DAG1 Dystroglycan 1 in Canis lupus

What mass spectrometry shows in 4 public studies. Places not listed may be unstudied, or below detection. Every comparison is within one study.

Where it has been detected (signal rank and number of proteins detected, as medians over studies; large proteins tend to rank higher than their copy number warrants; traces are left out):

cerebrospinal fluid; no. 280 of 1000 (1 study)
mammary tumor; no. 1100 of 2000 (1 study)
endothelial colony-forming cells; no. 2600 of 7200 (1 study)

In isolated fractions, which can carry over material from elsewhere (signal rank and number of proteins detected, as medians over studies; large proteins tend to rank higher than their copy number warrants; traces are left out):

cerebrospinal fluid, SEC fraction 5; no. 220 of 1200 (1 study)
cerebrospinal fluid, depleted of abundant proteins; no. 210 of 1100 (1 study)
cerebrospinal fluid, SEC fraction 4; no. 250 of 1100 (1 study)
cerebrospinal fluid, extracellular vesicles; no. 350 of 1300 (1 study)

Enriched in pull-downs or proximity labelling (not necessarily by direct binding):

claudin 15 pull-down vs GFP alone, in anti-GFP pull-downs from MDCK-C7 cells expressing tagged human claudins or GFP: 2.2-fold (n=4)
claudin 18.2 pull-down vs GFP alone, in anti-GFP pull-downs from MDCK-C7 cells expressing tagged human claudins or GFP: 2.3-fold (n=4)